== bglA (Aryl-phospho-beta-D-glucosidase BglA) in Bacillus subtilis ==

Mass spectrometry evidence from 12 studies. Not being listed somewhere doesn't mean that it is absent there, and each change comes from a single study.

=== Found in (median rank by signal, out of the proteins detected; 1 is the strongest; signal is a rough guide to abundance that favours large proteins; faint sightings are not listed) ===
• cultured cells	#570 of 1700 (7 studies, 200 to 860)
• spores	#900 of 1500 (2 studies, 680 to 1100)
• spores and germinating cells	#880 of 1500 (1 study)
• pellicle biofilm	#1500 of 2500 (1 study)

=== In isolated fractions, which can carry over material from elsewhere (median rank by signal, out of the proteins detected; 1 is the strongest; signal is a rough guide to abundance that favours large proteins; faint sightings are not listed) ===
• cultured cells, soluble fraction	#180 of 1700 (1 study)

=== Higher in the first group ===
• subtilin-induced IsaA production (2 h) vs non-induced — cytosolic fraction of Bacillus subtilis 168 carrying pRAG3::isaA grown in LB medium — quantified only in IsaA induced (n=3)

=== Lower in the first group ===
• 3% ethanol (60 min) vs untreated — Bacillus subtilis PY79 wild-type cells — 1.5x (n=3)
• 3% ethanol (60 min) vs untreated, in stressosome deletion strain — Bacillus subtilis PY79 cells with clean deletion of rsbRA-rsbS and all other stressosome components — 2x (n=3)
• 3% ethanol (60 min) vs untreated, in rsbRA/rsbS stop-codon strain — Bacillus subtilis PY79 cells with stop codons in rsbRA and rsbS and deletion of other stressosome components — 1.8x (n=3)
• transition phase vs late exponential phase, wild type — Bacillus subtilis 168 cells grown in LB — 1.5x (n=4)